## PA0102 (Carbonic anhydrase) in Pseudomonas aeruginosa

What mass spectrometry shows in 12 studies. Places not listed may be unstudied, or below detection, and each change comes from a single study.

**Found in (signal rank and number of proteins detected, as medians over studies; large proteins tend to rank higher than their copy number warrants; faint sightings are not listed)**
cultured cells  rank 430 of 2800 (9 studies, middle half 230 to 890)
cultured cells (Pseudomonas aeruginosa with Pseudomonas phage WCHPA-P1)  rank 570 of 3400 (1 study)
cultured cells (Pseudomonas aeruginosa with Pseudomonas phage phiKZ)  rank 590 of 3000 (2 studies, 410 to 770)
intracellular in epithelial cells (Pseudomonas aeruginosa with Homo sapiens)  rank 1300 of 4200 (1 study)

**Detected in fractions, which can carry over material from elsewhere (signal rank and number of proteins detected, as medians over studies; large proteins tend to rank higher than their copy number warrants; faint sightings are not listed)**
cultured cells, soluble fraction  rank 260 of 2200 (1 study)

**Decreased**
hydrogen peroxide (2 h) vs untreated 2 h control [Pseudomonas aeruginosa clinical isolate LESB58 grown in cation-adjusted Mueller-Hinton broth]: 1.7× (n=4)
carbenicillin (4 h) vs untreated 4 h control [Pseudomonas aeruginosa clinical isolate LESB58 grown in cation-adjusted Mueller-Hinton broth]: 2× (n=4)